== Gallus gallus UTP18 (UTP18 small subunit processome component) ==

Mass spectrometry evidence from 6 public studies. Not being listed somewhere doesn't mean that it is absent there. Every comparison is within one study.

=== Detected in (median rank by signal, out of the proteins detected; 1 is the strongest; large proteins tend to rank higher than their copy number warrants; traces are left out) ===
• DT40 cells; rank 1200 of 4100 (1 study)
• chondrogenic micromass culture; rank 2000 of 5900 (1 study)
• midbrain; rank 2300 of 5800 (1 study)
• bursa of Fabricius (Gallus gallus with Reticuloendotheliosis virus); rank 3000 of 5600 (1 study)
• brain; rank 4400 of 6300 (1 study)

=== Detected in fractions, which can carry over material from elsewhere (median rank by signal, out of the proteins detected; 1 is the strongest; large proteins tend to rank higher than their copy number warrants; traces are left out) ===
• DT40 cells, chromatin; rank 260 of 4200 (1 study)

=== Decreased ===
• day 15 vs day 1 of chondrogenic culture — chondrogenic micromass cultures from chicken embryonic limb bud chondroprogenitor cells — 2.2-fold (n=3)
• day 6 vs day 1 of chondrogenic culture — chondrogenic micromass cultures from chicken embryonic limb bud chondroprogenitor cells — 2.4-fold (n=3)

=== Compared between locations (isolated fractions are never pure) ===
• migrasomes (collagen) vs cell body — Gallus gallus embryo cells — 1.9-fold lower (n=3)
• migrasomes (trypsin) vs cell body — Gallus gallus embryo cells — 1.6-fold lower (n=2)